# Nlgn2 – Neuroligin-2 in Mus musculus

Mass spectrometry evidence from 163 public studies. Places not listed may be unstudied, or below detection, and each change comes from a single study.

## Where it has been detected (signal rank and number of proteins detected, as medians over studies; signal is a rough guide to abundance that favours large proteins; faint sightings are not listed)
primary neurons: rank 1300 of 9200 (1 study)
hypothalamus: rank 1400 of 6000 (7 studies, 210 to 2900)
brainstem: rank 1300 of 5000 (2 studies, 1100 to 1500)
olfactory bulb: rank 1200 of 3600 (3 studies, 1000 to 2900)
cerebellum: rank 1500 of 5500 (9 studies, middle half 1200 to 1700)
dentate gyrus: rank 1300 of 3800 (2 studies, 920 to 1600)
striatum: rank 1700 of 6100 (6 studies, 1200 to 3300)
brain: rank 1500 of 5200 (36 studies, middle half 1300 to 1800)
thalamus: rank 2000 of 8800 (1 study)
cerebral cortex: rank 1600 of 5600 (12 studies, middle half 1300 to 1700)
neural retina: rank 1700 of 6200 (2 studies, 1500 to 2000)
hippocampus: rank 1500 of 4400 (38 studies, middle half 1100 to 1700)
mixed forebrain culture: rank 1300 of 3300 (1 study)
prefrontal cortex: rank 1700 of 5600 (4 studies, 1200 to 2300)
cortex: rank 1600 of 4200 (3 studies, 1000 to 1800)
retina: rank 1900 of 4500 (9 studies, middle half 1500 to 2100)
motor cortex: rank 1300 of 2100 (1 study)
ventral tegmental area: rank 1800 of 3200 (1 study)
nucleus accumbens: rank 1900 of 3600 (2 studies, 1300 to 2600)
hippocampal CA pyramidal cell layer: rank 2000 of 3800 (1 study)
hippocampal neurons: rank 2800 of 7300 (2 studies, 2200 to 3400)
corpus callosum: rank 2400 of 5100 (2 studies, 2000 to 2800)
medial prefrontal cortex: rank 1700 of 2400 (1 study)
spinal cord: rank 2000 of 3400 (4 studies, 1600 to 2700)
cultured hippocampal neurons: rank 2300 of 4400 (1 study)
cortico-hippocampal neurons: rank 2200 of 3800 (1 study)
frontal cortex: rank 2700 of 5400 (2 studies, 2200 to 3100)
cortical neurons: rank 2900 of 6500 (4 studies, 2400 to 4500)
dentate gyrus granule cell layer: rank 2500 of 3700 (1 study)
circle of Willis: rank 2600 of 4000 (1 study)
spinal cord stem cell cultures: rank 4500 of 7700 (1 study)
embryo head: rank 4800 of 7400 (1 study)

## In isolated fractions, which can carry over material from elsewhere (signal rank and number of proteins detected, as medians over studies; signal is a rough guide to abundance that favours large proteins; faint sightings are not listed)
brain, membranes: rank 410 of 3900 (3 studies, 340 to 670)
forebrain, integral membranes: rank 380 of 1900 (1 study)
retina, membranes: rank 600 of 4200 (1 study)
cerebral cortex, synaptosomes: rank 890 of 6400 (2 studies, 710 to 1100)
striatum, synaptosomes: rank 1000 of 7800 (1 study)
hippocampus, synaptosomes: rank 890 of 5000 (3 studies, 670 to 1100)
brain, synaptoneurosomes: rank 920 of 4300 (1 study)
cerebral cortex, synaptoneurosomes: rank 1300 of 8600 (1 study)
prefrontal cortex, synaptic membranes: rank 860 of 3100 (1 study)
cerebral cortex, cytosol: rank 1800 of 8200 (1 study)
hippocampus, cytosol: rank 2300 of 7800 (1 study)

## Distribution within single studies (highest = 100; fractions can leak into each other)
brain 100, liver 14, kidney 12
brain 100, stomach 4, large intestine 3

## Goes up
brain of C57BL/6J mice | 4 weeks vs 1 week of age | 1.7-fold (n=9)
oocytes isolated from mouse ovaries | postnatal day 5 vs day 2 | 3-fold (n=6)
oocytes isolated from mouse ovaries | postnatal day 21 vs day 15 | 1.6-fold (n=6)

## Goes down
cultured dorsal root ganglion explants of adult wild-type mice | oxaliplatin (50 uM, 48 h) vs vehicle | 1.5-fold (n=4)

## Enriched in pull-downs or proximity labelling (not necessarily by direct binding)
streptavidin pull-downs of biotinylated proteins from isolated cortical blood vessels of adult mice with astrocyte-specific AAV expression | astrocyte TurboID endfoot pull-down vs tdTomato control pull-down, both PBS-injected | quantified only in TurboID PBS (n=3)
pull-downs with anti-gephyrin or control binders from cortex and hippocampus lysates of adult C57BL/6J mice vs pull-downs with control IgG from cortex and hippocampus lysates of adult C57BL/6J mice | anti-gephyrin antibody 3B11 pull-down vs control IgG pull-down | quantified only in 3B11 antibody (n=3, technical repeats)
pull-downs with anti-gephyrin or control binders from cortex and hippocampus lysates of adult C57BL/6J mice | anti-gephyrin DARPin-hFc 27F3 pull-down vs control DARPin E3_5-hFc pull-down | quantified only in DARPin 27F3 (n=3, technical repeats)
pull-downs with anti-gephyrin or control binders from cortex and hippocampus lysates of adult C57BL/6J mice | anti-gephyrin DARPin-hFc 27G2 pull-down vs control DARPin E3_5-hFc pull-down | quantified only in DARPin 27G2 (n=3, technical repeats)
cerebellum homogenates of 5-week-old mice | photosensitizer compound 2 vs control compound | 23-fold (n=3)
biotin-labeled proteins enriched from mouse cerebellum after in vivo photo-proximity labeling with GRID2 nanobody Nb381-DBF and labeling reagent 1 | light irradiation (100 mA) vs no light | 2.8-fold (n=2)
biotin-labeled proteins enriched from mouse cerebellum after in vivo photo-proximity labeling with GRID2 nanobody Nb381-DBF and labeling reagent 2 | light irradiation (100 mA) vs no light | 9.6-fold (n=2)
biotin-labeled proteins enriched from mouse cerebellum after in vivo photo-proximity labeling with GRID2 nanobody Nb381-DBF and labeling reagent 2 | light irradiation (50 mA) vs 0 mA | 4.8-fold (n=2)
biotin-labeled proteins enriched from mouse cerebellum after in vivo photo-proximity labeling with GRID2 nanobody Nb381-DBF and labeling reagent 3 (Hyd-PEG4-dBt) | light irradiation (100 mA) vs no light | 6.5-fold (n=2); this study has 2 more such comparisons
streptavidin pull-downs of biotinylated proteins from mouse cortical neurons | PSD95 turboID vs cytosolic turboID | 4.3-fold (n=2)
streptavidin pull-downs of biotinylated proteins from mouse cortical neurons | PSD95 turboID vs no turboID | 4-fold (n=2)
biotinylated proteins captured from hippocampal CA1 pyramidal neurons of mice | PSD95 intrabody-TurboID vs control TurboID, wild-type mice, 1 month | 7.5-fold (n=4)
biotinylated proteins captured from hippocampal CA1 pyramidal neurons of mice | PSD95 intrabody-TurboID vs control TurboID, AppNL-G-F mice, 1 month | 6.3-fold (n=4)
biotinylated proteins captured from hippocampal CA1 pyramidal neurons of mice | PSD95 intrabody-TurboID vs control TurboID, wild-type mice, 6 months | 5.5-fold (n=4)
biotinylated proteins captured from hippocampal CA1 pyramidal neurons of mice | PSD95 intrabody-TurboID vs control TurboID, AppNL-G-F mice, 6 months | 4.8-fold (n=4); this study has 3 more such comparisons
primary hippocampal neurons from wild-type neonatal mice cultured to DIV12, biotinylated by antibody-guided proximity labeling | anti-IgLON5 antibody-induced IgLON5 cluster proximity labeling vs control IgG labeling | 2.6-fold (n=4)
immunoprecipitates from mouse hippocampus | anti-CAMKV IP vs no-antibody control | 12-fold (n=2)
immunoprecipitates from mouse hippocampus extract | anti-α1 IP vs anti-Gria2/3 control IP | 77-fold (n=4)
immunoprecipitates from mouse hippocampus extract | anti-α5 IP vs anti-Gria2/3 control IP | 9.5-fold (n=4)
immunoprecipitates from mouse hippocampus extract | anti-Neuroligin 2 IP vs anti-Gria2/3 control IP | 49-fold (n=4)
immunoprecipitates from mouse olfactory bulb extract | anti-α1 IP vs anti-Gria2/3 control IP | 290-fold (n=4)
immunoprecipitates from mouse olfactory bulb extract | anti-α5 IP vs anti-Gria2/3 control IP | 8.5-fold (n=4)
immunoprecipitates from mouse olfactory bulb extract | anti-Neuroligin 2 IP vs anti-Gria2/3 control IP | 160-fold (n=4)
Cplx4 peptide affinity purifications from detergent extracts of adult mouse retina | wild-type Cplx4 peptide pull-down vs SNARE-binding-deficient mutant Cplx4 peptide pull-down | 2.7-fold (n=6, technical repeats)
anti-DDX41 or IgG immunoprecipitates from mouse retina | anti-DDX41 pull-down from wild-type vs IgG control pull-down | quantified only in WT DDX41 IP (n=4)
streptavidin pull-downs from somatosensory cortex of Tlx3-Cre mice (layer 5 IT neurons) | PSD-targeted TurboID vs no TurboID | 5.7-fold (n=2)
streptavidin pull-downs from somatosensory cortex of Tlx3-Cre mice (layer 5 IT neurons) | PSD-targeted TurboID vs cytoplasmic TurboID | 4.9-fold (n=3)
streptavidin pull-downs from somatosensory cortex of Sim1-Cre mice (layer 5 PT neurons) | PSD-targeted TurboID vs no TurboID | 7.5-fold (n=2)
streptavidin pull-downs from somatosensory cortex of Sim1-Cre mice (layer 5 PT neurons) | PSD-targeted TurboID vs cytoplasmic TurboID | 5.4-fold (n=3)

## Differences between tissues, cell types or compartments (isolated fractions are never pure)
Mus musculus synaptic membranes | cerebellum vs hippocampus, males | 1.6-fold higher (n=4)
Mus musculus | kidney vs brain | 8.6-fold lower (n=2)
Mus musculus | liver vs brain | 7.2-fold lower (n=2)